lgals3a – Galectin in Danio rerio

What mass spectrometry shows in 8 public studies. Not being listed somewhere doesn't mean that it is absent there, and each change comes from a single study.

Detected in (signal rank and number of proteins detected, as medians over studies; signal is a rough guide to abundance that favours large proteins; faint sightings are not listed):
ventricle; #580 of 5000 (1 study)
atrium; #700 of 5300 (1 study)
liver; #840 of 5200 (1 study)
heart atrium; #440 of 830 (1 study)
larva; #1400 of 6000 (1 study)
sperm; #2400 of 4700 (1 study)
eye; #1900 of 2700 (1 study)
embryo; #3600 of 7700 (1 study)

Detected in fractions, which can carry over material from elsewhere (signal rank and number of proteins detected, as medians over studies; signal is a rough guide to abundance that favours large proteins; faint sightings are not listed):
lens, nucleus; #170 of 1500 (1 study)
lens, cortex; #320 of 1600 (1 study)

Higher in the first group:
bbs1 knockout vs wild type — whole eyes of adult zebrafish — 2.8-fold (n=4)

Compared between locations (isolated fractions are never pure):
lens nucleus vs lens cortex — lens of adult wild-type AB zebrafish — 2.2-fold higher (n=3)